Serine protease inhibitor Kazal-type 1 (Spink1), Mus musculus [P09036]

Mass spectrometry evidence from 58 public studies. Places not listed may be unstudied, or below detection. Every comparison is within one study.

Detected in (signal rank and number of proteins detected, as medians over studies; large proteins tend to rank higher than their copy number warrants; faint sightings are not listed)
• seminal vesicle fluid [no. 6 of 530 (2 studies, 5 to 6)]
• prostate [no. 16 of 3100 (2 studies, 7 to 25)]
• amniotic fluid [no. 45 of 530 (1 study)]
• urine [no. 48 of 580 (7 studies, 15 to 420)]
• intestinal crypts [no. 160 of 4100 (1 study)]
• feces (Mus musculus with microbial community) [no. 120 of 170 (1 study)]
• intestinal epithelial cells [no. 1000 of 7300 (1 study)]
• intestine [no. 1100 of 7600 (3 studies, 200 to 2600)]
• pancreas [no. 1200 of 7400 (2 studies, 750 to 1700)]
• blood serum [no. 440 of 950 (2 studies, 410 to 470)]
• pancreatic epithelial cells [no. 1100 of 5400 (1 study)]
• blood plasma [no. 470 of 1000 (4 studies, 360 to 800)]
• colon [no. 920 of 3200 (7 studies, 520 to 5100)]
• cerebrospinal fluid [no. 960 of 2200 (3 studies, 950 to 1100)]
• saliva [no. 1300 of 2200 (1 study)]
• kidney [no. 2300 of 6700 (8 studies, middle half 1500 to 3100)]
• small intestine epithelium [no. 2100 of 4900 (1 study)]
• colon epithelial cells [no. 2100 of 4700 (3 studies, 1700 to 4100)]
• kidney tubules [no. 2500 of 6100 (2 studies, 2400 to 2500)]
• glomerulus [no. 2800 of 7400 (2 studies, 2200 to 3400)]
• distal colon [no. 2500 of 6000 (1 study)]
• small intestine [no. 2900 of 6900 (1 study)]
• muscle [no. 2200 of 3500 (1 study)]
• colon epithelium (Mus musculus with Citrobacter rodentium) [no. 4400 of 6300 (1 study)]

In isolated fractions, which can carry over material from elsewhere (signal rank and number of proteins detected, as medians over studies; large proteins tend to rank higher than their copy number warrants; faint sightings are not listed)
• pancreas, peptide fraction (molecular weight cut-off filtrate) [no. 22 of 510 (1 study)]
• blood serum, VLDL [no. 110 of 960 (1 study)]
• blood plasma, VLDL [no. 48 of 170 (1 study)]

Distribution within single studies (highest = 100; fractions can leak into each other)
• kidney 100, liver 24, brain 9

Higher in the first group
• faeces of mice; high-fat diet vs control diet: 3.7-fold (n=9)
• mini-gut organoids grown from mouse Lgr5+ intestinal stem cells in Matrigel; differentiated enterocyte-like state (Wnt inhibition with IWP-2) vs crypt-like state (Wnt stimulation with CHIR99021): quantified only in differentiated (n=3)
• mini-gut organoids grown in Matrigel from mouse Lgr5+ intestinal stem cells; differentiated (Wnt inhibition, IWP-2) vs crypt-like (Wnt stimulation, CHIR99021): quantified only in Differentiated (n=3)
• kidney of C57BL/6J mice; 4 weeks vs 1 week of age: 1.5-fold (n=10)
• pancreas of mice; cerulein-induced acute pancreatitis vs sham: 2.9-fold (n=6)
• prostate tissue of mice; hormone pellet (8 weeks) vs untreated: 3.2-fold (n=7)
• 24 h urine collections from adult LRP2(fl/fl);apoE-Cre mice; proximal tubule megalin deletion vs Cre-negative control, before cardiac arrest and CPR: 5.1-fold (n=2)
• urine of mice; 4 weeks of hormone pellet vs before treatment: 2.6-fold (n=8)

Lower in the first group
• amniotic fluid of mouse fetuses; day 17 vs day 11: 3.3-fold (n=3)
• cerebrospinal fluid of 3-month-old C57BL/6J mice; pexidartinib (PLX3397) microglia depletion vs untreated control: 1.5-fold (n=9)
• colon of adult C57BL/6 mice; DSS-induced colitis vs healthy control: 2.3-fold (n=2)
• intestinal epithelial cells isolated from the colon of mice; wild-type Citrobacter rodentium infection vs uninfected: 1.6-fold (n=2)

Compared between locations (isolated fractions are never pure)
• Mus musculus; distal vs proximal colon epithelium: quantified only in distal colon (n=4)
• Mus musculus; kidney vs brain: 12-fold higher (n=2)
• Mus musculus nuclear extract; kidney vs liver, ZT4: quantified only in Kidney ZT4 (n=3)
• Mus musculus nuclear extract; kidney vs liver, ZT7: quantified only in Kidney ZT7 (n=3)